Title: chd1 (Chromodomain helicase DNA-binding protein 1), Danio rerio

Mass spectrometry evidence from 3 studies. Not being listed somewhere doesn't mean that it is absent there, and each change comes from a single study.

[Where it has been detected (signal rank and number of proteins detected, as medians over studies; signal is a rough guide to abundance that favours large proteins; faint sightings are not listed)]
embryo	rank 3800 of 7700 (1 study)
PAC2 cells	rank 4300 of 6400 (1 study)
larval trunk	rank 4700 of 6800 (1 study)

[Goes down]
zebrafish PAC2 embryonic cell line cultured cells | day 14 (stationary phase) vs day 8 (exponential phase) | 1.6× (n=4)